**Proteins of Amycolatopsis sp. ATCC 39116 cells after one day in M9 minimal medium (rows 1–360 of 1804)**

Amycolatopsis sp. ATCC 39116 is a soil actinomycete that can degrade lignin-derived aromatic compounds. Cells were grown in M9 minimal medium as the reference condition for growth on a lignin-rich alkaline pretreatment liquor. The cell pellet was separated from the supernatant and its proteins were identified by shotgun LC-MS/MS.

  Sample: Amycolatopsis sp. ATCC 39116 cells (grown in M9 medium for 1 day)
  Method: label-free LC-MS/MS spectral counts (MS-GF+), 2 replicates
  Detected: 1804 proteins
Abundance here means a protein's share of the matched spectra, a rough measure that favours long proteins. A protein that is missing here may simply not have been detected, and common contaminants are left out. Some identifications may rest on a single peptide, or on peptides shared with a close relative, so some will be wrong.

molecular chaperone GroEL (WP_020416957.1): 2.7%; elongation factor Tu (WP_017986604.1): 1.7%; aldehyde dehydrogenase (WP_020420254.1): 0.93%; DNA-directed RNA polymerase subunit beta' (WP_020417557.1): 0.87%; DNA-directed RNA polymerase subunit beta (WP_027935789.1): 0.81%; elongation factor G (WP_020417562.1): 0.73%; glyceraldehyde-3-phosphate dehydrogenase (WP_027936337.1): 0.7%; sugar ABC transporter substrate-binding protein (WP_020420634.1): 0.67%; 50S ribosomal protein L7/L12 (WP_017986584.1): 0.67%; ATP synthase subunit beta (WP_017987310.1): 0.66%; molecular chaperone GroEL (WP_020420031.1): 0.62%; F0F1 ATP synthase subunit alpha (WP_020417790.1): 0.62%; ATP-dependent Clp protease ATP-binding protein (WP_020417084.1): 0.62%; polynucleotide phosphorylase (WP_020422069.1): 0.61%; transketolase (WP_020421290.1): 0.61%; alcohol dehydrogenase (WP_017984507.1): 0.59%; 30S ribosomal protein S1 (WP_017988058.1): 0.56%; aconitate hydratase (WP_020418455.1): 0.53%; ketol-acid reductoisomerase (WP_017987460.1): 0.53%; 6-phosphofructokinase (WP_020418837.1): 0.52%; O-acetylhomoserine aminocarboxypropyltransferase (WP_020420469.1): 0.49%; ABC transporter substrate-binding protein (WP_020422290.1): 0.47%; serine hydroxymethyltransferase (WP_020422656.1): 0.47%; enolase (WP_020419395.1): 0.47%; ABC transporter ATP-binding protein (WP_027936616.1): 0.45%; succinyl-CoA synthetase subunit alpha (WP_017986721.1): 0.45%; succinyl-CoA synthetase subunit beta (WP_020420068.1): 0.44%; transaldolase (WP_020421291.1): 0.43%; molecular chaperone DnaK (WP_020418366.1): 0.43%; multidrug ABC transporter ATP-binding protein (WP_020417626.1): 0.43%.
elongation factor Ts (WP_017987593.1): 0.42%; hypothetical protein (WP_020422999.1): 0.41%; 3-phosphoglycerate dehydrogenase (WP_020421962.1): 0.4%; trigger factor (WP_020420752.1): 0.39%; DNA-directed RNA polymerase subunit alpha (WP_017986635.1): 0.37%; DNA-binding protein (WP_020421980.1): 0.35%; isocitrate dehydrogenase (WP_020421773.1): 0.34%; glucose-6-phosphate isomerase (WP_020421292.1): 0.33%; pyruvate dehydrogenase E1 (WP_020422490.1): 0.32%; pyruvate kinase (WP_027935993.1): 0.32%; short-chain dehydrogenase (WP_020418863.1): 0.32%; S-adenosyl-L-homocysteine hydrolase (WP_017984727.1): 0.32%; phosphoglycerate kinase (WP_020421298.1): 0.32%; malate dehydrogenase (WP_020417957.1): 0.31%; 6-phosphogluconate dehydrogenase (WP_020418259.1): 0.31%; acetyl-CoA synthetase (WP_020420339.1): 0.3%; ABC transporter substrate-binding protein (WP_020419607.1): 0.29%; dihydrolipoyl dehydrogenase (WP_027936324.1): 0.29%; molecular chaperone GroES (WP_026153773.1): 0.28%; acetyl-CoA carboxylase (WP_027936340.1): 0.27%; transcription termination factor Rho (WP_020417778.1): 0.27%; transporter (WP_020418518.1): 0.26%; translation initiation factor IF-2, partial (WP_020422053.1): 0.26%; type II citrate synthase (WP_020416854.1): 0.26%; preprotein translocase subunit SecA, partial (WP_020423365.1): 0.26%; 30S ribosomal protein S3 (WP_017986611.1): 0.26%; 50S ribosomal protein L1 (WP_020417543.1): 0.26%; superoxide dismutase (WP_017985168.1): 0.25%; pyruvate carboxylase (WP_020418082.1): 0.25%; hypothetical protein (WP_020422109.1): 0.25%.
hypothetical protein (WP_020420338.1): 0.25%; aspartate-semialdehyde dehydrogenase (WP_020420289.1): 0.25%; 30S ribosomal protein S4 (WP_020417571.1): 0.25%; acyl carrier protein (WP_017984121.1): 0.25%; alpha-ketoglutarate decarboxylase (WP_020420483.1): 0.25%; electron transfer flavoprotein subunit alpha (WP_020422732.1): 0.24%; hypothetical protein (WP_020423154.1): 0.24%; 50S ribosomal protein L10 (WP_017986583.1): 0.24%; F420-dependent glucose-6-phosphate dehydrogenase (WP_020422190.1): 0.24%; 30S ribosomal protein S2 (WP_017987592.1): 0.23%; 50S ribosomal protein L2 (WP_026153757.1): 0.23%; 50S ribosomal protein L4 (WP_017986606.1): 0.23%; cell division protein FtsH (WP_020422646.1): 0.23%; carbamoyl phosphate synthase large subunit (WP_020422353.1): 0.23%; thiosulfate sulfurtransferase (WP_020421435.1): 0.22%; electron transfer flavoprotein subunit beta (WP_020422731.1): 0.22%; catalase/hydroperoxidase HPI(I) (WP_020419159.1): 0.22%; ribose-phosphate pyrophosphokinase (WP_027936077.1): 0.22%; DNA gyrase subunit A (WP_020416239.1): 0.22%; fructose-bisphosphate aldolase (WP_020418427.1): 0.22%; peptidase M3 (WP_020417966.1): 0.22%; hypothetical protein (WP_020417058.1): 0.21%; hypothetical protein (WP_020419597.1): 0.2%; phosphomannomutase (WP_020422282.1): 0.2%; 3-ketoacyl-ACP reductase (WP_020416159.1): 0.2%; WP_026153131.1: 0.2%; alanyl-tRNA synthetase (WP_020422111.1): 0.2%; aspartate aminotransferase (WP_020417539.1): 0.2%; vitamin B12-dependent ribonucleotide reductase (WP_020419587.1): 0.2%; peptidyl-prolyl cis-trans isomerase (WP_017985993.1): 0.19%.
F420-dependent oxidoreductase (WP_020423087.1): 0.19%; sugar ABC transporter substrate-binding protein (WP_027931380.1): 0.19%; cold-shock protein (WP_017985566.1): 0.19%; arginyl-tRNA synthetase (WP_027935823.1): 0.19%; 30S ribosomal protein S5 (WP_017986622.1): 0.19%; WP_020418450.1: 0.19%; WP_020420252.1: 0.18%; signal recognition particle protein (WP_017987574.1): 0.18%; glutamine synthetase (WP_027932281.1): 0.18%; aminopeptidase A (WP_020421877.1): 0.18%; 50S ribosomal protein L6 (WP_020417565.1): 0.18%; F0F1 ATP synthase subunit B (WP_017987306.1): 0.18%; ATP-dependent Clp protease ClpP (WP_020420753.1): 0.18%; 50S ribosomal protein L3 (WP_017986605.1): 0.18%; hypothetical protein (WP_020418307.1): 0.17%; PadR family transcriptional regulator (WP_027935800.1): 0.17%; hypothetical protein (WP_020420503.1): 0.17%; ATP synthase F0F1 subunit gamma (WP_027935826.1): 0.17%; methionine--tRNA ligase (WP_027936081.1): 0.17%; ABC transporter substrate-binding protein (WP_020421793.1): 0.17%; cobaltochelatase subunit CobN (WP_020421903.1): 0.17%; ATP synthase subunit delta (WP_027935825.1): 0.17%; proteasome subunit beta (WP_020422791.1): 0.17%; ATP-dependent Clp protease proteolytic subunit (WP_020420754.1): 0.17%; 2-isopropylmalate synthase (WP_020420280.1): 0.17%; long-chain fatty acid--CoA ligase (WP_027935679.1): 0.16%; peroxiredoxin (WP_020422489.1): 0.16%; Crp/Fnr family transcriptional regulator (WP_017985500.1): 0.16%; aspartokinase (WP_020420288.1): 0.16%; aminopeptidase N (WP_027935898.1): 0.16%.
hypothetical protein (WP_039791391.1): 0.16%; phosphoribosylglycinamide synthetase (WP_020421406.1): 0.16%; Fe-S cluster assembly ATPase SufC (WP_020421258.1): 0.16%; acetyl-/propionyl-CoA carboxylase subunit alpha (WP_020423460.1): 0.16%; mycofactocin system heme/flavin oxidoreductase MftD (WP_020418891.1): 0.16%; 30S ribosomal protein S9 (WP_027932610.1): 0.16%; hypothetical protein (WP_020421645.1): 0.16%; Pup--protein ligase (WP_020417824.1): 0.16%; adenylate kinase (WP_026153762.1): 0.15%; GTP-binding protein (WP_017984751.1): 0.15%; cold-shock protein (WP_017985575.1): 0.15%; 50S ribosomal protein L15 (WP_020417567.1): 0.15%; NAD-glutamate dehydrogenase (WP_027935897.1): 0.15%; alanine dehydrogenase (WP_020420474.1): 0.15%; hypothetical protein (WP_020423474.1): 0.15%; ABC transporter ATP-binding protein (WP_020418209.1): 0.15%; 30S ribosomal protein S10 (WP_003883485.1): 0.15%; 50S ribosomal protein L5 (WP_017986617.1): 0.15%; hypothetical protein (WP_020418092.1): 0.15%; 6-phosphogluconate dehydrogenase (WP_020416235.1): 0.15%; acetyl-CoA acetyltransferase (WP_017984478.1): 0.15%; DNA topoisomerase I (WP_020422667.1): 0.15%; inosine-5-monophosphate dehydrogenase (WP_020420041.1): 0.15%; butyryl-CoA dehydrogenase (WP_020422228.1): 0.15%; 30S ribosomal protein S17 (WP_020417563.1): 0.14%; 30S ribosomal protein S7 (WP_017986602.1): 0.14%; 3-hydroxybutyryl-CoA dehydrogenase (WP_020421425.1): 0.14%; carbon monoxide dehydrogenase (WP_020422717.1): 0.14%; aspartyl/glutamyl-tRNA amidotransferase subunit B (WP_020421942.1): 0.14%; IMP cyclohydrolase (WP_020420072.1): 0.14%.
N5,N10-methylene tetrahydromethanopterin reductase (WP_017983984.1): 0.14%; glucose-6-phosphate 1-dehydrogenase (WP_020421293.1): 0.14%; 3-oxoacyl-ACP synthase (WP_020422497.1): 0.14%; 30S ribosomal protein S8 (WP_020417564.1): 0.14%; polyphosphate glucokinase (WP_020418728.1): 0.14%; acetyl-CoA synthetase (WP_020420256.1): 0.14%; threonyl-tRNA synthetase (WP_020420722.1): 0.14%; hypothetical protein (WP_027936599.1): 0.14%; UDP-galactopyranose mutase (WP_051123475.1): 0.14%; rhamnose isomerase (WP_020418862.1): 0.14%; PhoU family transcriptional regulator (WP_020421447.1): 0.14%; 30S ribosomal protein S16 (WP_020418154.1): 0.14%; inositol-3-phosphate synthase (WP_020423023.1): 0.14%; dihydroxy-acid dehydratase (WP_020421949.1): 0.14%; molybdopterin biosynthesis protein MoeZ (WP_017986964.1): 0.14%; hypothetical protein (WP_020419643.1): 0.14%; 50S ribosomal protein L17 (WP_027935793.1): 0.14%; inosine-5-monophosphate dehydrogenase (WP_020420040.1): 0.14%; ribonuclease E (WP_020420798.1): 0.14%; 50S ribosomal protein L9 (WP_020423408.1): 0.14%; anti-anti-sigma factor (WP_020422972.1): 0.14%; 3-isopropylmalate dehydrogenase (WP_020421964.1): 0.14%; amino acid dehydrogenase (WP_051123566.1): 0.14%; magnesium chelatase (WP_020423223.1): 0.14%; Pup deamidase/depupylase (WP_020422790.1): 0.14%; phenylalanine--tRNA ligase subunit beta (WP_020420418.1): 0.13%; urocanate hydratase (WP_020417612.1): 0.13%; acyl-CoA dehydrogenase (WP_020416161.1): 0.13%; NADH dehydrogenase subunit G (WP_020417420.1): 0.13%; enoyl-CoA hydratase (WP_020422849.1): 0.13%.
S-adenosylmethionine synthetase (WP_027936504.1): 0.13%; keto-deoxy-phosphogluconate aldolase (WP_027936108.1): 0.13%; transcriptional regulator (WP_017988040.1): 0.13%; sugar ABC transporter ATP-binding protein (WP_017982028.1): 0.13%; hypothetical protein (WP_026153534.1): 0.13%; CTP synthase (WP_017982010.1): 0.13%; phosphoenolpyruvate synthase (WP_020420172.1): 0.13%; molecular chaperone GroES (WP_020416557.1): 0.13%; 50S ribosomal protein L13 (WP_020420002.1): 0.13%; membrane protein (WP_020419557.1): 0.13%; carbon monoxide dehydrogenase subunit G (WP_020422541.1): 0.13%; cell division protein FtsZ, partial (WP_020423149.1): 0.12%; AMP-dependent synthetase (WP_020421518.1): 0.12%; glycosyl transferase (WP_027935618.1): 0.12%; 50S ribosomal protein L22 (WP_026153758.1): 0.12%; type VII secretion protein (WP_017986646.1): 0.12%; GTP-binding protein (WP_020422316.1): 0.12%; hypothetical protein (WP_027935584.1): 0.12%; bifunctional uroporphyrinogen-III C-methyltransferase/uroporphyrinogen-III synthase (WP_017986409.1): 0.12%; single-stranded DNA-binding protein (WP_020416228.1): 0.12%; ABC transporter (WP_020416316.1): 0.12%; DEAD/DEAH box helicase (WP_020419786.1): 0.12%; leucyl-tRNA synthetase (WP_020416201.1): 0.12%; malate synthase (WP_020418119.1): 0.12%; 1-deoxy-D-xylulose-5-phosphate synthase (WP_020422412.1): 0.12%; 30S ribosomal protein S6 (WP_037324099.1): 0.12%; arabinose isomerase (WP_020418864.1): 0.12%; aldehyde dehydrogenase (WP_020419378.1): 0.12%; acetyltransferase (WP_020417836.1): 0.12%; prolyl-tRNA synthetase (WP_020422510.1): 0.11%.
universal stress protein (WP_020421643.1): 0.11%; proteasome subunit alpha (WP_020422792.1): 0.11%; ATP-binding protein (WP_017986956.1): 0.11%; XRE family transcriptional regulator (WP_020422358.1): 0.11%; 1-pyrroline-5-carboxylate dehydrogenase (WP_020420592.1): 0.11%; branched-chain amino acid aminotransferase (WP_020421874.1): 0.11%; 50S ribosomal protein L20 (WP_017981981.1): 0.11%; Fe-S cluster assembly protein SufD (WP_020421259.1): 0.11%; recombinase RecA (WP_017983956.1): 0.11%; ribosome recycling factor (WP_017987595.1): 0.11%; UDP-glucose pyrophosphorylase (WP_020421603.1): 0.11%; co-chaperone GrpE (WP_020418367.1): 0.11%; 50S ribosomal protein L11 (WP_020417542.1): 0.11%; universal stress protein (WP_020420143.1): 0.11%; hypothetical protein (WP_020416255.1): 0.11%; aspartate ammonia-lyase (WP_020421458.1): 0.11%; chorismate synthase (WP_039791939.1): 0.11%; accessory Sec system translocase SecA2 (WP_027936118.1): 0.11%; diaminobutyrate--2-oxoglutarate transaminase (WP_020416993.1): 0.11%; 4-amino-4-deoxychorismate lyase (WP_020421430.1): 0.11%; Fe-S cluster assembly protein SufB (WP_020421260.1): 0.11%; cystathionine beta-synthase (WP_020421496.1): 0.11%; pyridoxal biosynthesis lyase PdxS (WP_027936254.1): 0.11%; dihydrolipoamide dehydrogenase (WP_020421880.1): 0.11%; phosphoglycerate mutase (WP_027936103.1): 0.11%; gamma-glutamyl phosphate reductase (WP_020420209.1): 0.11%; cold-shock protein (WP_020421349.1): 0.11%; hypothetical protein (WP_020417087.1): 0.1%; RNA polymerase sigma factor (WP_027935077.1): 0.1%; ketopantoate reductase (WP_020416481.1): 0.1%.
sulfate adenylyltransferase (WP_020416569.1): 0.1%; peptidase M20 (WP_020416353.1): 0.1%; hypothetical protein (WP_020421799.1): 0.1%; hypothetical protein (WP_020420659.1): 0.1%; ABC transporter ATP-binding protein (WP_027936211.1): 0.1%; universal stress protein (WP_020420173.1): 0.1%; isopropylmalate isomerase (WP_020421979.1): 0.1%; threonine synthase (WP_020420809.1): 0.1%; argininosuccinate synthase (WP_020419814.1): 0.1%; phosphoserine aminotransferase (WP_020416879.1): 0.1%; phosphogluconate dehydratase (WP_020419621.1): 0.1%; N-acetylglucosamine-1-phosphate uridyltransferase (WP_020419424.1): 0.1%; ferritin (WP_017985518.1): 0.099%; 50S ribosomal protein L23 (WP_017986607.1): 0.098%; acyl-CoA dehydrogenase (WP_017982955.1): 0.098%; universal stress protein (WP_020422883.1): 0.098%; DNA polymerase I (WP_027935944.1): 0.097%; oxidoreductase (WP_020419130.1): 0.097%; transcription elongation factor GreA (WP_027936366.1): 0.097%; glycine/betaine ABC transporter substrate-binding protein (WP_020419561.1): 0.097%; short-chain dehydrogenase (WP_020416458.1): 0.097%; peptidase M16 (WP_020419744.1): 0.097%; glycerol kinase (WP_020422811.1): 0.096%; two-component system response regulator (WP_017984723.1): 0.095%; polyphosphate kinase (WP_020421982.1): 0.095%; DNA gyrase subunit B (WP_020416238.1): 0.095%; hypothetical protein (WP_017983071.1): 0.095%; adenylosuccinate lyase (WP_020421386.1): 0.095%; citrate synthase 2 (WP_039791263.1): 0.094%; peptidase S9 (WP_020422929.1): 0.094%.
long-chain fatty acid--CoA ligase (WP_027936305.1): 0.094%; 2-oxoglutarate ferredoxin oxidoreductase subunit alpha (WP_020417434.1): 0.094%; hypothetical protein (WP_020417921.1): 0.094%; peptidase S8 (WP_020421963.1): 0.093%; NADH dehydrogenase subunit D (WP_020417417.1): 0.093%; dihydrofolate reductase (WP_020421072.1): 0.093%; chromosome segregation protein (WP_020420206.1): 0.093%; molybdate-binding protein (WP_020416926.1): 0.092%; exopolyphosphatase (WP_027936071.1): 0.092%; 2,3,4,5-tetrahydropyridine-2,6-carboxylate N-succinyltransferase (WP_020420958.1): 0.092%; hypothetical protein (WP_020421215.1): 0.092%; succinate dehydrogenase (WP_020421791.1): 0.092%; cystathionine gamma-synthase (WP_020421492.1): 0.092%; glutamyl-tRNA synthetase (WP_027936450.1): 0.091%; cell division protein FtsE (WP_017987098.1): 0.091%; geranylgeranyl pyrophosphate synthase (WP_020417430.1): 0.091%; glutamine--fructose-6-phosphate aminotransferase (WP_027936163.1): 0.09%; molybdenum cofactor biosynthesis protein (WP_017984989.1): 0.09%; inorganic pyrophosphatase (WP_020422655.1): 0.09%; glutamyl-tRNA amidotransferase subunit A (WP_020421941.1): 0.09%; nicotinate phosphoribosyltransferase (WP_020422432.1): 0.089%; transcription termination factor NusA (WP_020418714.1): 0.089%; cysteine--1-D-myo-inosityl 2-amino-2-deoxy-alpha-D-glucopyranoside ligase (WP_027936578.1): 0.088%; putative aldehyde-dehydrogenase-like protein (AFY98906.1): 0.088%; ribosome-associated protein (WP_020421668.1): 0.088%; isoleucyl-tRNA synthetase (WP_020423159.1): 0.087%; 3-hydroxyacyl-CoA dehydrogenase (WP_039791756.1): 0.086%; 30S ribosomal protein S11 (WP_017986633.1): 0.086%; flavodoxin (WP_020422893.1): 0.086%; 30S ribosomal protein S19 (WP_017986609.1): 0.086%.
valine--tRNA ligase (WP_020420775.1): 0.085%; adenosylmethionine-8-amino-7-oxononanoate aminotransferase (WP_027936444.1): 0.085%; hypothetical protein (WP_020419732.1): 0.085%; acyl-CoA dehydrogenase (WP_020416162.1): 0.085%; oxidoreductase (WP_020421294.1): 0.085%; menaquinol-cytochrome C reductase iron-sulfur subunit (WP_020421864.1): 0.084%; tyrosyl-tRNA synthetase (WP_020420432.1): 0.084%; hypothetical protein (WP_027936356.1): 0.084%; acetolactate synthase 1 catalytic subunit (WP_039791902.1): 0.084%; cytochrome P450 (WP_020421854.1): 0.084%; hypothetical protein (WP_039791728.1): 0.084%; peptide hydrolase (WP_020420308.1): 0.084%; glycyl-tRNA synthetase subunit beta (WP_020416620.1): 0.083%; histidine ammonia-lyase (WP_020417611.1): 0.083%; methylmalonyl-CoA carboxyltransferase (WP_017986835.1): 0.083%; phosphoketolase (WP_020422884.1): 0.082%; aldo/keto reductase (WP_020421871.1): 0.082%; F420-dependent oxidoreductase (WP_020421996.1): 0.081%; carbon-monoxide dehydrogenase (WP_020422542.1): 0.081%; thioredoxin (WP_017985934.1): 0.081%; haloacid dehalogenase (WP_027935721.1): 0.081%; decaprenylphosphoryl-beta-D-ribose oxidase (WP_051123476.1): 0.081%; dihydroxyacetone kinase (WP_020417818.1): 0.081%; universal stress protein (WP_027936558.1): 0.081%; antibiotic biosynthesis monooxygenase (WP_020416526.1): 0.081%; peptidase S10 (WP_020419387.1): 0.08%; phosphomethylpyrimidine synthase (WP_027935709.1): 0.08%; LysR family transcriptional regulator (WP_017985508.1): 0.08%; single-stranded DNA-binding protein (WP_017985887.1): 0.08%; inosine-5-monophosphate dehydrogenase (WP_027936359.1): 0.079%.
50S ribosomal protein L29 (WP_017986613.1): 0.079%; RNase J family beta-CASP ribonuclease (WP_020422091.1): 0.077%; peptidase M16 (WP_027936124.1): 0.077%; 3-oxoacyl-ACP reductase (WP_020418438.1): 0.077%; glutamate synthase (WP_020419668.1): 0.076%; D-alanine--D-alanine ligase (WP_039791466.1): 0.076%; dipeptidase (WP_020417850.1): 0.076%; glutamate synthase (WP_027936412.1): 0.076%; phosphoribosylamine--glycine ligase (WP_020423318.1): 0.076%; FAD-dependent thymidylate synthase (WP_017981786.1): 0.075%; hydrolase (WP_020423245.1): 0.075%; hypothetical protein (WP_020417973.1): 0.075%; peptide chain release factor 2 (WP_051123512.1): 0.075%; molybdenum cofactor biosynthesis protein MoaD (WP_017987368.1): 0.075%; DNA polymerase III subunit beta (WP_020416234.1): 0.075%; hypothetical protein (WP_020422889.1): 0.075%; aspartyl-tRNA synthetase (WP_020422119.1): 0.075%; hypothetical protein (WP_020419531.1): 0.074%; serine/threonine protein kinase (WP_027935588.1): 0.074%; MerR family transcriptional regulator (WP_020416927.1): 0.074%; transcription termination/antitermination factor NusG (WP_020417541.1): 0.074%; hypothetical protein (WP_020418224.1): 0.073%; WP_020416966.1: 0.073%; UDP-N-acetylmuramoyl-tripeptide--D-alanyl-D-alanine ligase (WP_020423141.1): 0.073%; xylulokinase (WP_020420015.1): 0.072%; 4-hydroxy-tetrahydrodipicolinate synthase (WP_037322538.1): 0.072%; triosephosphate isomerase (WP_020421297.1): 0.072%; LuxR family transcriptional regulator (WP_020423002.1): 0.072%; hypothetical protein (WP_017983668.1): 0.071%; WP_020423130.1: 0.071%.

GroEL, elongation factors, RNA polymerase subunits, ATP synthase and the glycolytic enzyme glyceraldehyde-3-phosphate dehydrogenase lead the list, as expected for growing cells. Two GroEL paralogues are among the most abundant proteins, which is common in actinomycetes. Values are each protein's share of all spectra in the sample, not absolute amounts.